== Ribose ==

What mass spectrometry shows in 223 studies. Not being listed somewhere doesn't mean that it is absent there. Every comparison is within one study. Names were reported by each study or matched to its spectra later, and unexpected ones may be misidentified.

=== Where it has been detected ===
* blood plasma (Homo sapiens); 21 studies
* blood serum (Mus musculus); 17 studies
* liver (Mus musculus); 14 studies
* blood serum (Homo sapiens); 12 studies
* blood plasma (Mus musculus); 8 studies
* feces (Homo sapiens); 6 studies
* heart (Mus musculus); 6 studies
* kidney (Mus musculus); 5 studies
* lung (Mus musculus); 5 studies
* infected red blood cells (Plasmodium falciparum with Homo sapiens); 5 studies
* cultured cells (Escherichia coli); 4 studies
* cerebrospinal fluid (Homo sapiens); 4 studies
* bone marrow-derived macrophages (Mus musculus); 4 studies
* skeletal muscle (Bos taurus); 3 studies
* liver (Homo sapiens); 3 studies
* urine (Homo sapiens); 3 studies
* brain (Mus musculus); 3 studies
* cecal contents (Mus musculus); 3 studies
* feces (Mus musculus); 3 studies
* spleen (Mus musculus); 3 studies
* shoot (Arabidopsis thaliana); 2 studies
* uterine fluid (Bos taurus); 2 studies
* PC-3 cells (Homo sapiens); 2 studies
* platelets (Homo sapiens); 2 studies
* MDA-MB-231 cells (Homo sapiens); 2 studies
* red blood cells (Homo sapiens); 2 studies
* A375 cells (Homo sapiens); 2 studies
* embryo (Hordeum vulgare); 2 studies
* leaf (Lactuca sativa); 2 studies
* urine (Mus musculus); 2 studies
* peritoneal macrophages (Mus musculus); 2 studies
* cecum (Mus musculus); 2 studies
* hippocampus (Mus musculus); 2 studies
* frontal cortex (Mus musculus); 2 studies
* right ventricle (Rattus norvegicus); 2 studies
* cultured cells (Acinetobacter johnsonii); 1 study
* cultured cells (Acinetobacter radioresistens); 1 study
* edible part (Allium cepa); 1 study
* whole animal (Aphaenogaster picea); 1 study
* seedling (Arabidopsis thaliana); 1 study
* inflorescence (Arabidopsis thaliana); 1 study
* leaf (Arabidopsis thaliana); 1 study
* root (Arabidopsis thaliana); 1 study
* cultured cells (Auxenochlorella protothecoides); 1 study
* blood serum (Bos indicus); 1 study
* blood plasma (Bos taurus); 1 study
* root (Brassica napus with Plasmodiophora brassicae); 1 study
* leaf (Brassica nigra); 1 study
* duodenum (Canis lupus familiaris); 1 study
* ileum (Canis lupus familiaris); 1 study
* colon (Canis lupus familiaris); 1 study
* rectum (Canis lupus familiaris); 1 study
* blood serum (Canis lupus familiaris); 1 study
* MDCK cells (Canis lupus familiaris); 1 study
* edible part (Capsicum annuum); 1 study
* cultured cells (Chlamydomonas reinhardtii); 1 study
* mother bulb (Corydalis yanhusuo); 1 study
* son bulb (Corydalis yanhusuo); 1 study
* liver (Danio rerio); 1 study
* edible part (Daucus carota); 1 study
* whole body (Drosophila melanogaster); 1 study
* head (Drosophila melanogaster); 1 study
* larva (Drosophila melanogaster); 1 study
* fruit (Eriobotrya japonica); 1 study
* colonized wood (Exidia glandulosa with Fagus sylvatica); 1 study
* feces (Felis catus); 1 study
* edible part (Fragaria x ananassa); 1 study
* fruit (Fragaria x ananassa); 1 study
* cultured cells (Haemophilus influenzae); 1 study
* prostate (Homo sapiens); 1 study
* pancreatic cyst fluid (Homo sapiens); 1 study
* cord blood plasma (Homo sapiens); 1 study
* K562 cells (Homo sapiens); 1 study
* breast milk (Homo sapiens); 1 study
* blood serum (Homo sapiens with Plasmodium falciparum); 1 study
* feces (Homo sapiens with microbial community); 1 study
* saliva (Homo sapiens); 1 study
* induced neurons (Homo sapiens); 1 study
* intestinal lumen (Homo sapiens); 1 study
* stool (Homo sapiens); 1 study
* neutrophils (Homo sapiens); 1 study
* fallopian tube epithelial cells (Homo sapiens); 1 study
* ovarian cancer cells (Homo sapiens); 1 study
* amniotic fluid (Homo sapiens); 1 study
* cerebellum (Homo sapiens); 1 study
* inferior temporal gyrus (Homo sapiens); 1 study
* rectal tumor (Homo sapiens); 1 study
* primary tumor (Homo sapiens); 1 study
* metastatic tumor (Homo sapiens); 1 study
* MDA-MB-453 cells (Homo sapiens); 1 study
* A549 cells (Homo sapiens); 1 study
* HEK293 cells (Homo sapiens); 1 study
* blood (Homo sapiens); 1 study
* A375-VR cells (Homo sapiens); 1 study
* HEK293T cells (Homo sapiens); 1 study
* edible part (Lactuca sativa); 1 study
* seed (Lens culinaris); 1 study
* edible part (Malus domestica); 1 study
* fruit (Malus domestica); 1 study
* juvenile (Metacarcinus magister); 1 study
* blood plasma (Mirounga angustirostris); 1 study
* cultured cells (Mortierella alpina); 1 study
* colonized wood (Mucidula mucida with Fagus sylvatica); 1 study
* bone marrow (Mus musculus); 1 study
* hindbrain (Mus musculus); 1 study
* cecal contents (Mus musculus with Clostridioides difficile); 1 study
* CD8+ T cells (Mus musculus); 1 study
* blood serum (Mus musculus with Pseudomonas aeruginosa); 1 study
* cecal contents (Mus musculus with Clostridium sporogenes); 1 study
* feces (Mus musculus with Clostridium sporogenes); 1 study
* urine (Mus musculus with Clostridium sporogenes); 1 study
* cecal contents (Mus musculus with Bacteroides thetaiotaomicron with Clostridium sporogenes with Escherichia coli); 1 study
* cecal contents (Mus musculus with Bacteroides thetaiotaomicron with Clostridium sporogenes with Escherichia coli with Clostridioides difficile); 1 study
* skeletal muscle (Mus musculus); 1 study
* peritoneal macrophages (Mus musculus with Homo sapiens); 1 study
* stress erythroid progenitors (Mus musculus); 1 study
* red blood cells (Mus musculus); 1 study
* duodenum (Mus musculus); 1 study
* colon (Mus musculus); 1 study
* skeletal muscle (tibialis anterior) (Mus musculus); 1 study
* skeletal muscle (upper arm) (Mus musculus); 1 study
* cecum (Mus musculus with Escherichia coli); 1 study
* cerebrospinal fluid (Mus musculus); 1 study
* macrophages (Mus musculus); 1 study
* blood CD8+ T cells (Mus musculus); 1 study
* cortex (Mus musculus); 1 study
* dorsal vagal complex (Mus musculus); 1 study
* peripheral blood mononuclear cells (Mus musculus); 1 study
* spleen macrophages (Mus musculus); 1 study
* liver macrophages (Mus musculus); 1 study
* cultured kidney cells (Mus musculus); 1 study
* colon contents (Mus musculus); 1 study
* colon mucosa (Mus musculus); 1 study
* CAR-T cells (Mus musculus); 1 study
* bone marrow-derived macrophages (Mus musculus with Escherichia coli); 1 study
* extensor digitorum longus muscle (Mus musculus); 1 study
* soleus muscle (Mus musculus); 1 study
* MPNST cell lines (Mus musculus); 1 study
* leaf (Nicotiana tabacum); 1 study
* leaf (Nicotiana tabacum with Cucumber mosaic virus); 1 study
* edible part (Ocimum basilicum); 1 study
* leaf (Ocimum basilicum); 1 study
* leaf (Oryza sativa); 1 study
* caryopsis (Oryza sativa); 1 study
* grain (Oryza sativa); 1 study
* whole plant (Oryza sativa); 1 study
* rumen fluid (Ovis aries); 1 study
* leaf (Panicum maximum); 1 study
* fruit (Phoenix dactylifera); 1 study
* infected red blood cells (Plasmodium falciparum); 1 study
* leaf (Populus tremula x Populus tremuloides); 1 study
* fruit (Prunus armeniaca); 1 study
* edible part (Prunus persica); 1 study
* edible part (Pyrus communis); 1 study
* duodenum (Rattus norvegicus); 1 study
* ileum (Rattus norvegicus); 1 study
* brain (Rattus norvegicus); 1 study
* heart (Rattus norvegicus); 1 study
* liver (Rattus norvegicus); 1 study
* blood serum (Rattus norvegicus); 1 study
* hippocampus (Rattus norvegicus); 1 study
* esophageal epithelium (Rattus norvegicus); 1 study
* cultured cells (Salmonella enterica); 1 study
* cultured cells (Salmonella enterica subsp. enterica serovar Typhimurium); 1 study
* ovary (Solanum lycopersicum); 1 study
* edible part (Solanum lycopersicum); 1 study
* fruit (Solanum lycopersicum); 1 study
* cultured cells (Staphylococcus aureus); 1 study
* cultured cells (Streptococcus gordonii); 1 study
* cultured cells (Streptococcus mutans); 1 study
* cultured cells (Streptococcus oralis); 1 study
* feces (Sus scrofa); 1 study
* feces (Sus scrofa with Escherichia coli); 1 study
* flag leaf (Triticum aestivum); 1 study
* cultured cells (Trypanosoma brucei brucei); 1 study
* seed (Vigna unguiculata); 1 study
* wine (Vitis vinifera); 1 study
* edible part (Zea mays); 1 study
* stromatolite mat (microbial community); 1 study
* dental plaque (microbial community with Homo sapiens); 1 study
* cecal microbiota (microbial community); 1 study
* feces (microbial community with Canis lupus familiaris); 1 study
* feces (microbial community with Mus musculus); 1 study
* cultured cells (microbial community); 1 study

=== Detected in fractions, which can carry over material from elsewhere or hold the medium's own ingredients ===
* cultured cells, culture medium (Escherichia coli); 2 studies
* skeletal muscle, mitochondrial matrix (Mus musculus); 2 studies
* skeletal muscle, extramitochondrial buffer (Mus musculus); 2 studies
* cultured cells, culture medium (Acinetobacter johnsonii); 1 study
* cultured cells, culture medium (Acinetobacter radioresistens); 1 study
* cultured cells, culture medium (Acutalibacter muris); 1 study
* cultured cells, culture medium (Bacteroides caecimuris); 1 study
* cultured cells, culture medium (Bacteroides fragilis with Bacteroides vulgatus with Bacteroides ovatus with Bacteroides dorei with Parabacteroides distasonis with Escherichia coli); 1 study
* cultured cells, culture medium (Blautia coccoides); 1 study
* cultured cells, culture medium (Eggerthella lenta); 1 study
* culture medium (Homo sapiens); 1 study
* cultured cells, culture medium (Muribaculum intestinale); 1 study
* skeletal muscle, mitochondria (Mus musculus); 1 study
* reactor water, culture medium (microbial community); 1 study

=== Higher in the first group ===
* human A375 melanoma cells | vemurafenib-resistant vs parental | 5.5× (n=4)
* blood plasma of non-obese diabetic (NOD) mice | type 1 diabetes (hyperglycemic) vs non-diabetic | 2.1× (n=30)
* EDTA blood plasma of 10-month-old male db/db mice vs EDTA blood plasma of 10-month-old male db/m mice | db/db diabetic vs db/m control, both at night (ZT17) | 2.7× (n=3)
* human EDTA blood plasma | necrotizing soft-tissue infection vs non-infected controls | 2.4× (n=24)
* serum from adult volunteers vs serum from healthy adult volunteers | trauma patients vs healthy volunteers | 2.5× (n=6)
* bone marrow-derived macrophages from mice | LPS + IFN-gamma (18 h) vs untreated, in wild-type cells | 1.9× (n=4)
* bone marrow-derived macrophages from mice | LPS + IFN-gamma (18 h) vs untreated, in Hif1a knockout cells | 2.1× (n=4)
* cecal content of cefoperazone-treated adult C57BL/6 mice | 24 h after C. difficile challenge vs before challenge | 1.9× (n=7)
* caecal contents of adult male conventional C57BL/6J mice | restraint stress (collected 45 min later) vs naive | 1.7× (n=7)
* culture supernatant of Bacteroides caecimuris grown anaerobically in modified BHI broth vs uninoculated modified BHI broth processed like culture supernatants | Bacteroides caecimuris culture vs uninoculated medium | 17× (n=4)
* culture supernatant of Acutalibacter muris grown anaerobically in modified BHI broth vs uninoculated modified BHI broth processed like culture supernatants | Acutalibacter muris culture vs uninoculated medium | 18× (n=4)
* culture supernatant of Muribaculum intestinale grown anaerobically in modified BHI broth vs uninoculated modified BHI broth processed like culture supernatants | Muribaculum intestinale culture vs uninoculated medium | 18× (n=4)
* culture supernatant of Blautia coccoides grown anaerobically in modified BHI broth vs uninoculated modified BHI broth processed like culture supernatants | Blautia coccoides culture vs uninoculated medium | 33× (n=4)
* feces of children | 6 months vs 2.5 months of age | 4.4× (n=192)
* feces of female C57BL/6J mice bearing subcutaneous tumors | high-cellulose purified diet vs low-fiber purified diet, both with anti-PD-1 | 2.2× (n=6)
* feces of female C57BL/6J mice bearing subcutaneous tumors | high-cellulose purified diet with 1.9% inulin vs low-fiber purified diet, both with anti-PD-1 | 3× (n=6)
* feces of female C57BL/6J mice bearing subcutaneous tumors | high-cellulose purified diet with 8% inulin vs low-fiber purified diet, both with anti-PD-1 | 3.2× (n=6)
* heart tissue of mice | CHCHD10 S55L mutant vs wild type at 225 days | 3× (n=5)
* MACS-purified Plasmodium falciparum 3D7 infected human red blood cells at about 24 h post-invasion | 8TTE vs DMSO control | 1.5× (n=9)
* MACS-purified Plasmodium falciparum 3D7 infected human red blood cells at about 24 h post-invasion | chloroquine vs DMSO control | 1.6× (n=9)
* human K562 cells | 1000 nM methotrexate (24 h) vs vehicle | 6.2× (n=10)
* leaves of in vitro cultured hybrid aspen T89 shoots | 2.0% PEG6000 vs no PEG6000 in wild type | 1.9× (n=5)
* lung of adult male C57BL/6 mice | ischemic acute kidney injury (24 h) vs sham surgery (24 h) | 3.4× (n=10)
* lung of adult male C57BL/6 mice | ischemic acute kidney injury (7 days) vs sham surgery (7 days) | 2.4× (n=6)
* human MDA-MB-231 breast cancer cells | fluid shear stress (10 pulses) vs unsheared suspension control | 3.3× (n=4)
* donated human platelet concentrates in plasma | 4 °C with agitation vs 22 °C with agitation, day 14 of storage | 1.6× (n=8)
* donated human platelet concentrates in plasma | 4 °C without agitation vs 22 °C with agitation, day 14 of storage | 1.6× (n=8)
* seeds of cowpea (Vigna unguiculata) | soaked 5 h vs control (unsoaked) seeds | 2.8× (n=3)
* mitochondria isolated from skeletal muscle of female C57BL/6J mice, incubated in vitro with substrates | 20 min vs 0 min of incubation with 2.4 µM palmitic acid | 1.9× (n=5)
* spleen of mice | 9 Gy irradiation vs not irradiated, both iron-infused | 1.6× (n=5)
* spleen of mice | 10 Gy irradiation vs not irradiated, both iron-infused | 1.7× (n=5)
* spleen of mice | 11 Gy irradiation vs not irradiated, both iron-infused | 1.7× (n=5)
* spleen of aged C57BL/6 mice | Berkeley sickle cell disease model vs wild type | 1.8× (n=8)
* uterine flushing fluid of cyclic Holstein cows | day 7 vs day 0 after estrus | 3.5× (n=4)

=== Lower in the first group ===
* human A375 melanoma cells | ranolazine vs no ranolazine in vemurafenib-resistant cells | 4.9× (n=4)
* serum of adult male C57BL/6J mice | ozone vs air exposure, both on antibiotic-treated water | 2.9× (n=7)
* serum of 15-month-old male mice | 4 h fast vs fed, SIRT6 overexpression | 1.5× (n=6)
* serum of mice | 8% hypoxia for 2 days vs normoxia | 2.4× (n=8)
* serum of adult male mice | 24 h fasted vs fed, both saline-treated | 1.6× (n=4)
* mature seeds (caryopses) of rice | cultivar Kasalath (indica) vs cultivar Nipponbare (japonica) | 2.1× (n=4)
* cultured bloodstream-form Trypanosoma brucei brucei strain 427 cells | MIPS15 (1 µM, 5 h) vs DMSO | 2.7× (n=4)
* culture supernatant of Clostridium innocuum grown anaerobically in modified BHI broth vs uninoculated modified BHI broth processed like culture supernatants | Clostridium innocuum culture vs uninoculated medium | 1.6× (n=4)
* culture supernatant of Enterococcus faecalis grown anaerobically in modified BHI broth vs uninoculated modified BHI broth processed like culture supernatants | Enterococcus faecalis culture vs uninoculated medium | 2.8× (n=4)
* culture supernatant of Flavonifractor plautii grown anaerobically in modified BHI broth vs uninoculated modified BHI broth processed like culture supernatants | Flavonifractor plautii culture vs uninoculated medium | 2× (n=4)
* culture supernatant of Enterocloster clostridioformis grown anaerobically in modified BHI broth vs uninoculated modified BHI broth processed like culture supernatants | Enterocloster clostridioformis culture vs uninoculated medium | 2.1× (n=4)
* mouse Ift88-null kidney cells | Ift88 knockout vs Ift88 rescue | 2.3× (n=6)
* feces of healthy adult domestic shorthair cats | clindamycin with placebo (days 26-28) vs baseline | 2.6× (n=8)
* feces of healthy adult domestic shorthair cats | clindamycin with synbiotic (days 26-28) vs baseline | 2.6× (n=8)
* stool of mice | 11 Gy irradiation vs not irradiated, both after saline infusion | 1.7× (n=4)
* heart of adult mice | 10 Gy irradiation vs no irradiation, both iron-infused | 1.6× (n=5)
* magnetically purified Plasmodium falciparum 3D7 trophozoite-infected human red blood cells vs uninfected human red blood cells | P. falciparum-infected vs uninfected red blood cells, both untreated | 9.9× (n=3, technical repeats)
* whole wandering third-instar larvae of Drosophila melanogaster carrying daGAL4 driver only | low-nutrient diet vs standard diet, in control larvae | 5.4× (n=5)
* rosette leaves of 3-week-old Arabidopsis thaliana Col-0 (DR5 line) plants | drought for 14 days vs well-watered, hda6 mutant | 4.8× (n=4)
* liver of adult male C57BL/6J mice | CDAHFD for 4 weeks vs standard chow diet | 2.6× (n=6)
* liver of adult male C57BL/6J mice | CDAHFD for 8 weeks vs standard chow diet | 2.1× (n=6)
* liver of adult male C57BL/6J mice | CDAHFD for 12 weeks vs standard chow diet | 2.2× (n=6)
* liver of adult male C57BL/6J mice | CSF1-Fc vs saline, both after 24 h fast | 1.6× (n=4)
* mother bulbs of field-grown Corydalis yanhusuo | maturity period vs expansion period | 3.4× (n=3)
* leukodepleted packed red blood cells from healthy adult donors in ACD-A/AS-3 additive solution, cold-stored | 42 days of cold storage vs 1 day | 2.3× (n=6)
* cooked pectoralis profundus muscle of Black Angus cattle | pasture-finished vs grain-finished | 2.1× (n=17)
* son bulbs of field-grown Corydalis yanhusuo | maturity period vs expansion period | 2.1× (n=3)
* uterine fluid of Holstein dairy cows | cows with metritis vs matched cows without metritis, on the day of metritis diagnosis | 1.6× (n=52)

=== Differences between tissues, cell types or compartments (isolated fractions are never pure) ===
* intestinal contents of healthy adult dogs | colon vs ileum | 4.2× higher (n=6)
* intestinal contents of healthy adult dogs | ileum vs duodenum | 4× lower (n=6)